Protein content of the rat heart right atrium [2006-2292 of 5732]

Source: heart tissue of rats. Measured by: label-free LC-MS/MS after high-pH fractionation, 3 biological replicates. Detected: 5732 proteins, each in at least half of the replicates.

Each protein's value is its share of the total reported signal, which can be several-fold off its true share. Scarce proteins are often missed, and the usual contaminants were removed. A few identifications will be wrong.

2006. Swap70 SWAP switching B-cell complex 70 [ENSRNOP00000013276] | 38 ppm
2007. Birc6 baculoviral IAP repeat-containing 6 [ENSRNOP00000006830] | 37 ppm
2008. Tmed9 transmembrane emp24 protein transport domain containing 9 [ENSRNOP00000030668] | 37 ppm
2009. Bin2 bridging integrator 2 [ENSRNOP00000039630] | 37 ppm
2010. Popdc2 popeye domain containing 2 [ENSRNOP00000003999] | 37 ppm
2011. Ndufaf1 NADH dehydrogenase (ubiquinone) complex I, assembly factor 1 [ENSRNOP00000006874] | 37 ppm
2012. Itga5 integrin, alpha 5 (fibronectin receptor, alpha polypeptide) [ENSRNOP00000052152] | 37 ppm
2013. Mtfr1l mitochondrial fission regulator 1-like [ENSRNOP00000022908] | 37 ppm
2014. Cpb2 Carboxypeptidase B2 [Q9EQV9] | 37 ppm
2015. Mrpl15 mitochondrial ribosomal protein L15 [ENSRNOP00000011619] | 37 ppm
2016. Mta2 metastasis associated 1 family, member 2 [ENSRNOP00000027141] | 37 ppm
2017. Mff mitochondrial fission factor [ENSRNOP00000020712] | 37 ppm
2018. Raly RALY heterogeneous nuclear ribonucleoprotein [ENSRNOP00000023429] | 37 ppm
2019. Cpox coproporphyrinogen oxidase [ENSRNOP00000002257] | 37 ppm
2020. Ryr1 ryanodine receptor 1 (skeletal) [ENSRNOP00000027893] | 37 ppm
2021. Ist1 increased sodium tolerance 1 homolog (yeast) [ENSRNOP00000020365] | 37 ppm
2022. Ecsit Evolutionarily conserved signaling intermediate in Toll pathway, mitochondrial [Q5XIC2] | 37 ppm
2023. Igfbp5 Insulin-like growth factor-binding protein 5 [P24594] | 37 ppm
2024. Mrpl3 mitochondrial ribosomal protein L3 [ENSRNOP00000017280] | 37 ppm
2025. Dera deoxyribose-phosphate aldolase (putative) [ENSRNOP00000009998] | 37 ppm
2026. Nadkd1 NAD kinase 2, mitochondrial [ENSRNOP00000022455] | 37 ppm
2027. Dnajb6 DnaJ homolog subfamily B member 6 [Q6AYU3] | 37 ppm
2028. Tubb3 Tubulin beta-3 chain [Q4QRB4] | 37 ppm
2029. "SEPT2" mitochondrial amidoxime reducing component 2 [ENSRNOP00000034963] | 37 ppm
2030. Prrc2c proline-rich coiled-coil 2C [ENSRNOP00000036186] | 37 ppm
2031. Mtr 5-methyltetrahydrofolate-homocysteine methyltransferase [ENSRNOP00000023973] | 37 ppm
2032. Lyrm4 LYR motif containing 4 [ENSRNOP00000065815] | 37 ppm
2033. Niban2 Protein Niban 2 [B4F7E8] | 37 ppm
2034. Mtch1 mitochondrial carrier 1 [ENSRNOP00000000635] | 37 ppm
2035. Mfn2 mitofusin 2 [ENSRNOP00000059463] | 37 ppm
2036. Mtap methylthioadenosine phosphorylase [ENSRNOP00000031214] | 37 ppm
2037. Tiprl TOR signaling pathway regulator [ENSRNOP00000004083] | 37 ppm
2038. Nedd8 Ubiquitin-like protein NEDD8 [Q71UE8] | 37 ppm
2039. Nek7 Serine/threonine-protein kinase Nek7 [D3ZBE5] | 36 ppm
2040. Son Son DNA binding protein [ENSRNOP00000002769] | 36 ppm
2041. Arpc5l actin related protein 2/3 complex, subunit 5-like [ENSRNOP00000019405] | 36 ppm
2042. Clec3b tetranectin-like [ENSRNOP00000006055] | 36 ppm
2043. Bzw1 eIF5-mimic protein 2 [Q6P7P5] | 36 ppm
2044. Gnpda1 glucosamine-6-phosphate deaminase 1 [ENSRNOP00000067293] | 36 ppm
2045. C8b Complement component C8 beta chain [P55314] | 36 ppm
2046. Pxdn peroxidasin homolog (Drosophila) [ENSRNOP00000006122] | 36 ppm
2047. Cobl Protein cordon-bleu [D3ZUI5] | 36 ppm
2048. Fkbp8 FK506 binding protein 8 [ENSRNOP00000027040] | 36 ppm
2049. Snrpf small nuclear ribonucleoprotein polypeptide F [ENSRNOP00000007351] | 36 ppm
2050. ENSRNOG00000049814 RNA-binding protein 39-like [ENSRNOP00000060273] | 36 ppm
2051. C8a complement component 8, alpha polypeptide [ENSRNOP00000063871] | 36 ppm
2052. Pi4ka phosphatidylinositol 4-kinase, catalytic, alpha [ENSRNOP00000059384] | 36 ppm
2053. Snrnp70 small nuclear ribonucleoprotein 70 (U1) [ENSRNOP00000028176] | 36 ppm
2054. Rgs10 Regulator of G-protein signaling 10 [P49806] | 36 ppm
2055. Kif3b kinesin family member 3B [ENSRNOP00000013804] | 36 ppm
2056. Snrpa small nuclear ribonucleoprotein polypeptide A [ENSRNOP00000002053] | 36 ppm
2057. Pabpn1 poly(A) binding protein, nuclear 1 [ENSRNOP00000021096] | 36 ppm
2058. Ilf2 interleukin enhancer binding factor 2 [ENSRNOP00000045539] | 36 ppm
2059. Tmed4 transmembrane emp24 protein transport domain containing 4 [ENSRNOP00000006802] | 36 ppm
2060. Mfap2 microfibrillar-associated protein 2 [ENSRNOP00000010993] | 36 ppm
2061. Igfals insulin-like growth factor binding protein, acid labile subunit [ENSRNOP00000020233] | 36 ppm
2062. Mmrn2 multimerin 2 [ENSRNOP00000014193] | 36 ppm
2063. Mtdh metadherin [ENSRNOP00000009989] | 36 ppm
2064. Sntb2 syntrophin, beta 2 [ENSRNOP00000027561] | 36 ppm
2065. Pcyt2 phosphate cytidylyltransferase 2, ethanolamine [ENSRNOP00000051835] | 36 ppm
2066. Alox15 Polyunsaturated fatty acid lipoxygenase ALOX15 [Q02759] | 36 ppm
2067. Git1 G protein-coupled receptor kinase interacting ArfGAP 1 [ENSRNOP00000052961] | 36 ppm
2068. Arrb1 arrestin, beta 1 [ENSRNOP00000046069] | 36 ppm
2069. Gsta6 Glutathione S-transferase A6 [Q6AXY0] | 36 ppm
2070. Ppat Amidophosphoribosyltransferase [P35433] | 36 ppm
2071. Tpp1 tripeptidyl peptidase I [ENSRNOP00000026280] | 36 ppm
2072. Syn2 synapsin II [ENSRNOP00000011292] | 36 ppm
2073. Atpaf2 ATP synthase mitochondrial F1 complex assembly factor 2 [ENSRNOP00000004948] | 36 ppm
2074. Hnrnpdl Heterogeneous nuclear ribonucleoprotein D-like [Q3SWU3] | 36 ppm
2075. Nudt5 nudix (nucleoside diphosphate linked moiety X)-type motif 5 [ENSRNOP00000023893] | 36 ppm
2076. Ubac1 Ubiquitin-associated domain-containing protein 1 [Q5XIR9] | 36 ppm
2077. Dsc2 desmocollin 2 [ENSRNOP00000058135] | 36 ppm
2078. Nrbp2 nuclear receptor binding protein 2 [ENSRNOP00000050038] | 36 ppm
2079. Dhrs7 dehydrogenase/reductase (SDR family) member 7 [ENSRNOP00000007645] | 36 ppm
2080. Zw10 zw10 kinetochore protein [ENSRNOP00000010595] | 35 ppm
2081. Snx1 sorting nexin 1 [ENSRNOP00000022960] | 35 ppm
2082. Skiv2l superkiller viralicidic activity 2-like (S. cerevisiae) [ENSRNOP00000000481] | 35 ppm
2083. Myh7 myosin, heavy chain 7, cardiac muscle, beta [ENSRNOP00000024186] | 35 ppm
2084. Hspa4l heat shock protein 4-like [ENSRNOP00000015474] | 35 ppm
2085. Sh3gl1 Endophilin-A2 [O35964] | 35 ppm
2086. Cbx3 chromobox homolog 3 [ENSRNOP00000015828] | 35 ppm
2087. Tmx2 Thioredoxin-related transmembrane protein 2 [Q5XIK2] | 35 ppm
2088. Gapvd1 GTPase activating protein and VPS9 domains 1 [ENSRNOP00000063504] | 35 ppm
2089. Celf2 CUGBP, Elav-like family member 2 [ENSRNOP00000023436] | 35 ppm
2090. Metap2 methionyl aminopeptidase 2 [ENSRNOP00000032680] | 35 ppm
2091. Sbds Shwachman-Bodian-Diamond syndrome [ENSRNOP00000001190] | 35 ppm
2092. Galk1 galactokinase 1 [ENSRNOP00000008525] | 35 ppm
2093. Rabep1 rabaptin, RAB GTPase binding effector protein 1 [ENSRNOP00000050017] | 35 ppm
2094. Srp68 signal recognition particle 68 [ENSRNOP00000012436] | 35 ppm
2095. Mapk9 mitogen-activated protein kinase 9 [ENSRNOP00000003987] | 35 ppm
2096. Luc7l2 LUC7-like 2 (S. cerevisiae) [ENSRNOP00000008557] | 35 ppm
2097. Mical3 microtubule associated monooxygenase, calponin and LIM domain containing 3 [ENSRNOP00000031570] | 35 ppm
2098. Wdr61 WD repeat domain 61 [ENSRNOP00000017239] | 35 ppm
2099. Efemp1 EGF-containing fibulin-like extracellular matrix protein 1 [ENSRNOP00000004764] | 35 ppm
2100. Mrps25 Small ribosomal subunit protein mS25 [Q4QR80] | 35 ppm
2101. Pglyrp2 peptidoglycan recognition protein 2 [ENSRNOP00000064165] | 35 ppm
2102. Gprin3 GPRIN family member 3 [ENSRNOP00000055378] | 35 ppm
2103. Ubqln2 ubiquilin 2 [ENSRNOP00000026214] | 35 ppm
2104. Stx7 syntaxin 7 [ENSRNOP00000021318] | 35 ppm
2105. Uchl1 ubiquitin carboxyl-terminal esterase L1 (ubiquitin thiolesterase) [ENSRNOP00000003248] | 35 ppm
2106. Strn striatin, calmodulin binding protein [ENSRNOP00000006527] | 35 ppm
2107. Itgav integrin alpha V [ENSRNOP00000006961] | 35 ppm
2108. Atp6v1g2 ATPase, H+ transporting, lysosomal V1 subunit G2 [ENSRNOP00000001114] | 35 ppm
2109. Ttll12 tubulin tyrosine ligase-like family, member 12 [ENSRNOP00000038639] | 35 ppm
2110. Rnf114 ring finger protein 114 [ENSRNOP00000012675] | 35 ppm
2111. Aqp1 Aquaporin-1 [P29975] | 34 ppm
2112. Alpl Alkaline phosphatase, tissue-nonspecific isozyme [P08289] | 34 ppm
2113. Hnrnph2 Heterogeneous nuclear ribonucleoprotein H2 [Q6AY09] | 34 ppm
2114. Uba2 ubiquitin-like modifier activating enzyme 2 [ENSRNOP00000028672] | 34 ppm
2115. Eif4e eukaryotic translation initiation factor 4E [ENSRNOP00000063699] | 34 ppm
2116. Slc25a24 solute carrier family 25 (mitochondrial carrier, phosphate carrier), member 24 [ENSRNOP00000027765] | 34 ppm
2117. Pir Pirin [Q5M827] | 34 ppm
2118. Cotl1 coactosin-like F-actin binding protein 1 [ENSRNOP00000021954] | 34 ppm
2119. Sdf4 stromal cell derived factor 4 [ENSRNOP00000027215] | 34 ppm
2120. Pycrl pyrroline-5-carboxylate reductase-like [ENSRNOP00000053357] | 34 ppm
2121. Serpinb9 serpin peptidase inhibitor, clade B (ovalbumin), member 9 [ENSRNOP00000022194] | 34 ppm
2122. Rpl38 Large ribosomal subunit protein eL38 [P63174] | 34 ppm
2123. Mak3 N-alpha-acetyltransferase 50-like [ENSRNOP00000066920] | 34 ppm
2124. Dut Deoxyuridine 5'-triphosphate nucleotidohydrolase [P70583] | 34 ppm
2125. Tfam Transcription factor A, mitochondrial [Q91ZW1] | 34 ppm
2126. Atp13a1 ATPase type 13A1 [ENSRNOP00000015247] | 34 ppm
2127. Erc1 ELKS/RAB6-interacting/CAST family member 1 [ENSRNOP00000012397] | 34 ppm
2128. Pdxk pyridoxal (pyridoxine, vitamin B6) kinase [ENSRNOP00000001589] | 34 ppm
2129. Snrpb Small nuclear ribonucleoprotein-associated protein B [P17136] | 34 ppm
2130. Rpl3l ribosomal protein L3-like [ENSRNOP00000019660] | 34 ppm
2131. Ubqln1 ubiquilin 1 [ENSRNOP00000057944] | 34 ppm
2132. Cnot1 CCR4-NOT transcription complex, subunit 1 [ENSRNOP00000016563] | 34 ppm
2133. Sec61a1 Sec61 alpha 1 subunit (S. cerevisiae) [ENSRNOP00000018455] | 34 ppm
2134. Mgea5 meningioma expressed antigen 5 (hyaluronidase) [ENSRNOP00000059568] | 34 ppm
2135. Wfs1 Wolfram syndrome 1 (wolframin) [ENSRNOP00000032218] | 34 ppm
2136. Sncg synuclein, gamma [ENSRNOP00000063571] | 34 ppm
2137. Galk2 N-acetylgalactosamine kinase [Q5XIG6] | 34 ppm
2138. ENSRNOG00000046592 Uncharacterized protein [ENSRNOP00000067859] | 34 ppm
2139. Gk glycerol kinase [ENSRNOP00000059825] | 34 ppm
2140. Apmap adipocyte plasma membrane associated protein [ENSRNOP00000043524] | 34 ppm
2141. RGD1566134 alpha-2u globulin PGCL5 [ENSRNOP00000068371] | 34 ppm
2142. Ybx3 Y box binding protein 3 [ENSRNOP00000007427] | 33 ppm
2143. Rcsd1 RCSD domain containing 1 [ENSRNOP00000004387] | 33 ppm
2144. RGD1307526 SAFB-like, transcription modulator [ENSRNOP00000019984] | 33 ppm
2145. Coasy CoA synthase [ENSRNOP00000027061] | 33 ppm
2146. Trmt112 tRNA methyltransferase 11-2 homolog (S. cerevisiae) [ENSRNOP00000028695] | 33 ppm
2147. Chp1 Calcineurin B homologous protein 1 [P61023] | 33 ppm
2148. Spata5 spermatogenesis associated 5 [ENSRNOP00000023584] | 33 ppm
2149. Thy1 Thy-1 cell surface antigen [ENSRNOP00000008685] | 33 ppm
2150. RGD1307830 similar to cDNA sequence BC003331 [ENSRNOP00000056732] | 33 ppm
2151. Galm galactose mutarotase (aldose 1-epimerase) [ENSRNOP00000009221] | 33 ppm
2152. Csnk2b casein kinase 2, beta polypeptide [ENSRNOP00000001123] | 33 ppm
2153. Arhgef1 Rho guanine nucleotide exchange factor (GEF) 1 [ENSRNOP00000059325] | 33 ppm
2154. Tm9sf4 transmembrane 9 superfamily protein member 4 [ENSRNOP00000062975] | 33 ppm
2155. Ece1 endothelin converting enzyme 1 [ENSRNOP00000062928] | 33 ppm
2156. Ctsc Dipeptidyl peptidase 1 [P80067] | 33 ppm
2157. Smad1 SMAD family member 1 [ENSRNOP00000025079] | 33 ppm
2158. Stx6 syntaxin 6 [ENSRNOP00000037536] | 33 ppm
2159. Mrpl4 mitochondrial ribosomal protein L4 [ENSRNOP00000045893] | 33 ppm
2160. Tomm40 translocase of outer mitochondrial membrane 40 homolog (yeast) [ENSRNOP00000025281] | 33 ppm
2161. Ehbp1 EH domain binding protein 1 [ENSRNOP00000012131] | 33 ppm
2162. Cpn2 carboxypeptidase N, polypeptide 2 [ENSRNOP00000049568] | 33 ppm
2163. Arfip1 ADP-ribosylation factor interacting protein 1 [ENSRNOP00000014236] | 33 ppm
2164. Apex1 APEX nuclease (multifunctional DNA repair enzyme) 1 [ENSRNOP00000013176] | 33 ppm
2165. Gcsh Glycine cleavage system H protein, mitochondrial [Q5I0P2] | 33 ppm
2166. Cxadr Coxsackievirus and adenovirus receptor homolog [Q9R066] | 33 ppm
2167. Galt galactose-1-phosphate uridylyltransferase [ENSRNOP00000019886] | 33 ppm
2168. Mrps2 mitochondrial ribosomal protein S2 [ENSRNOP00000013548] | 33 ppm
2169. Mrpl45 mitochondrial ribosomal protein L45 [ENSRNOP00000014752] | 33 ppm
2170. Dnajc11 DnaJ (Hsp40) homolog, subfamily C, member 11 [ENSRNOP00000011960] | 33 ppm
2171. Nit1 nitrilase 1 [ENSRNOP00000005194] | 33 ppm
2172. Srp54 Signal recognition particle subunit SRP54 [Q6AYB5] | 33 ppm
2173. ENSRNOG00000046546 Uncharacterized protein [ENSRNOP00000019751] | 33 ppm
2174. Grb14 growth factor receptor bound protein 14 [ENSRNOP00000046233] | 33 ppm
2175. Fbxo6 F-box protein 6 [ENSRNOP00000012301] | 33 ppm
2176. Pnpla8 Calcium-independent phospholipase A2-gamma [D3ZRC4] | 33 ppm
2177. Stk38l serine/threonine kinase 38 like [ENSRNOP00000002502] | 33 ppm
2178. ENSRNOG00000017174 protein quaking-like [ENSRNOP00000067806] | 33 ppm
2179. Cr1l complement component (3b/4b) receptor 1-like [ENSRNOP00000010798] | 33 ppm
2180. Rbm20 RNA-binding protein 20 [E9PT37] | 33 ppm
2181. Pi4k2a Phosphatidylinositol 4-kinase type 2-alpha [Q99M64] | 33 ppm
2182. Tmx1 thioredoxin-related transmembrane protein 1 [ENSRNOP00000009587] | 33 ppm
2183. Camk1 calcium/calmodulin-dependent protein kinase I [ENSRNOP00000033456] | 33 ppm
2184. Hpcal1 Hippocalcin-like protein 1 [P62749] | 33 ppm
2185. Gcs1 mannosyl-oligosaccharide glucosidase [ENSRNOP00000011521] | 32 ppm
2186. mrpl11 mitochondrial ribosomal protein L11 [ENSRNOP00000027091] | 32 ppm
2187. Cnp 2,3-cyclic nucleotide 3 phosphodiesterase [ENSRNOP00000023875] | 32 ppm
2188. Amt aminomethyltransferase [ENSRNOP00000066155] | 32 ppm
2189. Gng12 guanine nucleotide binding protein (G protein), gamma 12 [ENSRNOP00000067190] | 32 ppm
2190. Rhot2 Mitochondrial Rho GTPase 2 [Q7TSA0] | 32 ppm
2191. Sirt3 sirtuin 3 [ENSRNOP00000018861] | 32 ppm
2192. Nrp1 Neuropilin-1 [Q9QWJ9] | 32 ppm
2193. Trappc5 trafficking protein particle complex 5 [ENSRNOP00000001327] | 32 ppm
2194. Pter N-acetyltaurine hydrolase [Q63530] | 32 ppm
2195. Tsc22d4 TSC22 domain family protein 4 [Q3B8N7] | 32 ppm
2196. Cd47 Cd47 molecule [ENSRNOP00000050938] | 32 ppm
2197. Ddhd1 DDHD domain containing 1 [ENSRNOP00000035399] | 32 ppm
2198. S100a8 Protein S100-A8 [P50115] | 32 ppm
2199. Tbcd tubulin folding cofactor D [ENSRNOP00000051796] | 32 ppm
2200. mrpl9 mitochondrial ribosomal protein L9 [ENSRNOP00000028316] | 32 ppm
2201. Gbf1 golgi brefeldin A resistant guanine nucleotide exchange factor 1 [ENSRNOP00000038037] | 32 ppm
2202. Xpnpep3 X-prolyl aminopeptidase (aminopeptidase P) 3, putative [ENSRNOP00000061709] | 32 ppm
2203. Klc4 Kinesin light chain 4 [Q5PQM2] | 32 ppm
2204. Mms19 MMS19-like (MET18 homolog, S. cerevisiae) [ENSRNOP00000065140] | 32 ppm
2205. Nup93 Nuclear pore complex protein Nup93 [Q66HC5] | 32 ppm
2206. Pcbp4 poly(rC) binding protein 4 [ENSRNOP00000017139] | 32 ppm
2207. Fkbp5 FK506 binding protein 5 [ENSRNOP00000034024] | 32 ppm
2208. Mecr mitochondrial trans-2-enoyl-CoA reductase [ENSRNOP00000031375] | 32 ppm
2209. Ttc1 tetratricopeptide repeat domain 1 [ENSRNOP00000005304] | 32 ppm
2210. Cars2 cysteinyl-tRNA synthetase 2, mitochondrial [ENSRNOP00000019993] | 32 ppm
2211. Elp3 elongator acetyltransferase complex subunit 3 [ENSRNOP00000019262] | 32 ppm
2212. Slc25a46 Mitochondrial outer membrane protein SLC25A46 [Q5EB62] | 32 ppm
2213. Mrps23 mitochondrial ribosomal protein S23 [ENSRNOP00000013771] | 32 ppm
2214. Naga Alpha-N-acetylgalactosaminidase [Q66H12] | 31 ppm
2215. Polr2b polymerase (RNA) II (DNA directed) polypeptide B [ENSRNOP00000030781] | 31 ppm
2216. Lamtor1 late endosomal/lysosomal adaptor, MAPK and MTOR activator 1 [ENSRNOP00000027150] | 31 ppm
2217. Arpp19 cAMP-regulated phosphoprotein 19 [Q712U5] | 31 ppm
2218. Golga2 Golgin subfamily A member 2 [Q62839] | 31 ppm
2219. Pdxdc1 pyridoxal-dependent decarboxylase domain containing 1 [ENSRNOP00000003284] | 31 ppm
2220. Cntnap1 Contactin-associated protein 1 [P97846] | 31 ppm
2221. Nrbp1 nuclear receptor binding protein 1 [ENSRNOP00000067241] | 31 ppm
2222. Vti1b vesicle transport through interaction with t-SNAREs 1B [ENSRNOP00000015814] | 31 ppm
2223. Bola2 BolA-like protein 2-like [ENSRNOP00000066485] | 31 ppm
2224. Cpsf6 cleavage and polyadenylation specific factor 6, 68kDa [ENSRNOP00000008193] | 31 ppm
2225. Synpo2l synaptopodin 2-like [ENSRNOP00000011956] | 31 ppm
2226. Tnks1bp1 tankyrase 1 binding protein 1 [ENSRNOP00000012209] | 31 ppm
2227. Anpep alanyl (membrane) aminopeptidase [ENSRNOP00000020002] | 31 ppm
2228. Stx4 syntaxin 4 [ENSRNOP00000026224] | 31 ppm
2229. Abhd16a abhydrolase domain containing 16A [ENSRNOP00000001121] | 31 ppm
2230. Atxn2l ataxin 2-like [ENSRNOP00000059876] | 31 ppm
2231. Lsamp Limbic system-associated membrane protein [Q62813] | 31 ppm
2232. Mrpl2 Large ribosomal subunit protein uL2m [Q498T4] | 31 ppm
2233. Slc30a9 solute carrier family 30 (zinc transporter), member 9 [ENSRNOP00000059961] | 31 ppm
2234. Tmem33 transmembrane protein 33 [ENSRNOP00000003128] | 31 ppm
2235. Prkaa1 5'-AMP-activated protein kinase catalytic subunit alpha-1 [P54645] | 31 ppm
2236. Flii flightless I homolog (Drosophila) [ENSRNOP00000006753] | 31 ppm
2237. Myl2 Myosin regulatory light chain 2, ventricular/cardiac muscle isoform [P08733] | 31 ppm
2238. Bnip1 BCL2/adenovirus E1B interacting protein 1 [ENSRNOP00000028173] | 31 ppm
2239. Dnajc3 DnaJ homolog subfamily C member 3 [Q9R0T3] | 31 ppm
2240. Minpp1 multiple inositol-polyphosphate phosphatase 1 [ENSRNOP00000015017] | 31 ppm
2241. Ppp6c protein phosphatase 6, catalytic subunit [ENSRNOP00000021176] | 31 ppm
2242. Pgam5 phosphoglycerate mutase family member 5 [ENSRNOP00000053513] | 31 ppm
2243. Eefsec eukaryotic elongation factor, selenocysteine-tRNA-specific [ENSRNOP00000017323] | 31 ppm
2244. H2az1 Histone H2A.Z [P0C0S7] | 30 ppm
2245. Drg2 developmentally regulated GTP binding protein 2 [ENSRNOP00000005101] | 30 ppm
2246. Nfib nuclear factor I/B [ENSRNOP00000060839] | 30 ppm
2247. Rab5a Rab5a, member RAS oncogene family-like 1 [ENSRNOP00000067210] | 30 ppm
2248. Ppp2r3a protein phosphatase 2, regulatory subunit B, alpha [ENSRNOP00000010321] | 30 ppm
2249. Inpp5a Inositol polyphosphate-5-phosphatase A [D3ZZX1] | 30 ppm
2250. Oxa1l oxidase (cytochrome c) assembly 1-like [ENSRNOP00000013246] | 30 ppm
2251. Hspa12b heat shock protein 12B [ENSRNOP00000028856] | 30 ppm
2252. Chchd10 coiled-coil-helix-coiled-coil-helix domain containing 10 [ENSRNOP00000031008] | 30 ppm
2253. Epn1 Epsin 1 [ENSRNOP00000021286] | 30 ppm
2254. Sf3a3 splicing factor 3a, subunit 3 [ENSRNOP00000010373] | 30 ppm
2255. Rbm25l1 RNA binding motif protein 25-like 1 [ENSRNOP00000003832] | 30 ppm
2256. Ndufaf7 NADH dehydrogenase (ubiquinone) complex I, assembly factor 7 [ENSRNOP00000007000] | 30 ppm
2257. Adprhl2 ADP-ribosylhydrolase like 2 [ENSRNOP00000014586] | 30 ppm
2258. Nckap1 NCK-associated protein 1 [ENSRNOP00000059233] | 30 ppm
2259. Gnb5 guanine nucleotide binding protein (G protein), beta 5 [ENSRNOP00000066690] | 30 ppm
2260. Lyrm7 LYR motif containing 7 [ENSRNOP00000065804] | 30 ppm
2261. Mycbp Myc binding protein [ENSRNOP00000023354] | 30 ppm
2262. Mrpl47 mitochondrial ribosomal protein L47 [ENSRNOP00000015863] | 30 ppm
2263. Ptrh2 peptidyl-tRNA hydrolase 2 [ENSRNOP00000005661] | 30 ppm
2264. Pcbd1 pterin-4 alpha-carbinolamine dehydratase/dimerization cofactor of hepatocyte nuclear factor 1 alpha [ENSRNOP00000000687] | 30 ppm
2265. Gp1ba glycoprotein Ib (platelet), alpha polypeptide [ENSRNOP00000053510] | 30 ppm
2266. Egfr epidermal growth factor receptor [ENSRNOP00000006087] | 30 ppm
2267. Mrpl39 mitochondrial ribosomal protein L39 [ENSRNOP00000065042] | 30 ppm
2268. Mrpl58 immature colon carcinoma transcript 1 [ENSRNOP00000043868] | 30 ppm
2269. Ndufa3 similar to NADH-ubiquinone oxidoreductase B9 subunit (Complex I-B9) (CI-B9) [ENSRNOP00000019141] | 30 ppm
2270. Lrsam1 leucine rich repeat and sterile alpha motif containing 1 [ENSRNOP00000056931] | 30 ppm
2271. Mrpl44 mitochondrial ribosomal protein L44 [ENSRNOP00000020420] | 30 ppm
2272. Rbm14 RNA binding motif protein 14 [ENSRNOP00000066778] | 30 ppm
2273. Icam2 intercellular adhesion molecule 2 [ENSRNOP00000034319] | 30 ppm
2274. Aspnl1 asporin [ENSRNOP00000064616] | 30 ppm
2275. Myo1c myosin IC [ENSRNOP00000028929] | 30 ppm
2276. Atxn2 ataxin 2 [ENSRNOP00000001691] | 30 ppm
2277. Strn4 striatin, calmodulin binding protein 4 [ENSRNOP00000021976] | 30 ppm
2278. Tm9sf3 transmembrane 9 superfamily member 3 [ENSRNOP00000018043] | 30 ppm
2279. Ica1 islet cell autoantigen 1 [ENSRNOP00000011651] | 29 ppm
2280. Sspn sarcospan [ENSRNOP00000002465] | 29 ppm
2281. Rnf7 ring finger protein 7 [ENSRNOP00000015821] | 29 ppm
2282. Nt5c1a 5-nucleotidase, cytosolic IA [ENSRNOP00000020524] | 29 ppm
2283. Mdn1 midasin homolog (yeast) [ENSRNOP00000068023] | 29 ppm
2284. Trim63 E3 ubiquitin-protein ligase TRIM63 [Q91Z63] | 29 ppm
2285. Pln phospholamban [ENSRNOP00000000469] | 29 ppm
2286. Pithd1 PITH (C-terminal proteasome-interacting domain of thioredoxin-like) domain containing 1 [ENSRNOP00000014458] | 29 ppm
2287. Pdk4 pyruvate dehydrogenase kinase, isozyme 4 [ENSRNOP00000012759] | 29 ppm
2288. Arfgef2 Brefeldin A-inhibited guanine nucleotide-exchange protein 2 [Q7TSU1] | 29 ppm
2289. Atg7 autophagy related 7 [ENSRNOP00000063617] | 29 ppm
2290. Arhgef7 Rho guanine nucleotide exchange factor (GEF) 7 [ENSRNOP00000043761] | 29 ppm
2291. Spg20 spastic paraplegia 20 (Troyer syndrome) [ENSRNOP00000054787] | 29 ppm
2292. Mrpl50 mitochondrial ribosomal protein L50 [ENSRNOP00000009677] | 29 ppm